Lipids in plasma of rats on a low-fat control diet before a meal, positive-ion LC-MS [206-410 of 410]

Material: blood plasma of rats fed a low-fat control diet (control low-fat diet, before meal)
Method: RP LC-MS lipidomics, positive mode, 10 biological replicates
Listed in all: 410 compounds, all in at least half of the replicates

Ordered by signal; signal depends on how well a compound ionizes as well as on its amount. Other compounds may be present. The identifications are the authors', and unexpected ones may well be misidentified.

DG 38:6; PE 22:6_16:0; SM 34:1;O2; PC 35:3; TG 18:1_18:1_24:1; SM 42:4;O2; TG 47:2; Cer 18:1;O2/23:0; LPC 20:1; PC O-32:1; PC 18:0_18:3; PC 42:9; PC O-40:6; TG 50:6.
TG 18:1_22:5_22:6; TG 16:0_18:1_26:0; TG 18:0_20:4_22:4; TG 60:1; TG 55:7; PC 42:6; TG 51:5; LPC 22:5; PC 17:2_20:4; PE 18:0_18:2; TG 18:2_20:4_20:5; TG 18:2_20:5_22:6; PC P-40:7 or PC O-40:8; CAR 18:1.
TG 54:0; PC O-14:0_8:0; DG 18:0_18:1; LPC 20:0; TG 60:4; TG 16:0_22:6_22:6; TG 16:0_18:0_22:0; SM 43:1;O2; Cer 18:1;O2/26:0;O; LPC 20:2; TG 53:1; TG 18:0_18:1_26:1; PE O-10:0_8:0; TG 14:0_14:0_16:0.
PC O-24:0; TG 16:0_18:1_20:0; LPC O-16:0; Cer 41:1;O2; PC P-40:5 or PC O-40:6; PC P-36:1 or PC O-36:2; PC P-34:1 or PC O-34:2; PC P-34:2 or PC O-34:3; LacCer 18:1;O2/16:0; PC P-38:6 or PC O-38:7; TG 62:3; TG 18:1_22:6_22:6; SM 44:2;O2; PE O-18:1_20:4.
PC 15:1_20:4; TG 56:0; PE O-16:1_20:4; PC 42:5; TG 17:0_18:2_22:6; TG 15:0_18:2_22:6; TG 55:2; TG 54:9; SM 35:1;O2; PC 16:0_20:4; TG 18:1_18:1_19:1; TG 18:2_22:5_22:6; LPC 20:5; TG 60:5.
TG 10:0_18:0_18:2; PC 40:3; PC 37:5; PC P-18:0_22:6; TG 62:1; TG 62:4; Cer 42:2;O2; SM 39:1;O2; TG 57:1; Cer 18:1;O2/24:2; TG 62:14; DG 32:1; TG 55:1; TG 18:0_19:0_18:1.
TG 18:2_20:5_20:5; PC 40:2; TG 64:2; TG 14:0_15:0_16:1; LPC 22:4; DG 36:5; TG 18:2_20:4_20:4; TG 16:0_17:0_18:0; TG 57:2; PC O-40:4; LPC 17:1; Cer 43:1;O2; SM 43:2;O2; PE O-16:1_22:6.
TG 16:0_25:0_18:1; LPC P-18:0 or LPC O-18:1; CAR 18:0; TG 43:2;O; PI 37:4; TG O-16:0_18:0_18:1; TG 60:6; TG 16:0_18:2_30:1; SM 40:0;2O; TG 53:0; PC 37:1; SM 60:2;O3; PC 38:7; TG 59:3.
TG 16:0_18:0_21:0; Cer 18:0;O2/24:0; PC O-20:0_18:2; TG O-52:2; DG 28:2; PC 42:2; LPC 19:0; PC O-8:0_14:1; PC 40:4; TG O-18:0_18:1_18:1; HexCer 18:1;O2/24:0; CAR 18:2; TG 18:2_16:3_18:3; PC O-34:3.
PC P-40:3 or PC O-40:4; DG 36:1; TG 21:0_18:1_18:2; TG 18:0_18:2_25:0; PE O-18:2_22:6; LPC P-16:0 or LPC O-16:1; Cer 40:1;O2; PC P-42:5 or PC O-42:6; PC O-42:5; PC 40:9; TG 59:2; Cer 42:0;O3; TG O-20:0_16:0_18:1; PI 38:5.
TG 58:5; TG 60:3; TG 42:0; TG 58:12; SM 36:3;O2; TG 42:2; NAE 16:2; TG 64:4; TG 47:3; SM 44:1;O2; PE O-20:1_20:4; PC 16:0; TG O-18:1_18:0_18:1; Cer 44:2;O2.
PE P-40:4 or PE O-40:5; TG 58:0; TG 18:1_18:2_18:1;O; TG O-18:0_16:0_18:1; PI 34:2; LPE 18:1; CE 18:2;O; DG 16:0_18:0; TG 8:0_18:1_18:2; TG 25:0_18:1_18:2; TG 10:0_18:2_18:2; DG 18:1_22:4; PE O-18:1_22:5; TG 23:0_18:2_18:2.
TG 16:0_18:2_18:2;O2; TG 16:0_18:1_18:2;O2; PC 42:4; TG 16:0_18:2_18:2;O; TG 16:0_18:5_22:6; TG O-18:0_16:0_18:0; PE O-18:1_20:3; Cer 18:0;O2/23:0; PE 18:0_18:1; TG O-22:0_18:0_18:1; DG 40:5; CE 18:0; PC 32:3; PI 36:2.
TG 18:1_18:2_18:2;O; PC O-32:0; TG 18:1_18:1_18:3;O2; TG 18:2_18:2_18:2;O; TG 16:0_18:2_18:3;O; TG O-22:0_18:1_20:1; TG O-18:0_18:1_18:2; TG O-19:0_18:2_21:0; TG 40:1; TG 62:15; TG O-17:0_18:0_18:1; MG; TG 62:2; PC O-37:5: seen in 6 of 10.
PC 16:0_15:1; TG 20:4_20:5_20:5; ASG 27:1;O;Hex;FA 12:0; PC 17:1_20:4: seen in 9 of 10; TG O-17:0_18:1_18:1: seen in 9 of 10; PC O-42:4; TG 12:0_15:0_18:3; TG O-19:1_18:0_18:0: seen in 9 of 10; TG 8:0_10:0_18:2: seen in 9 of 10.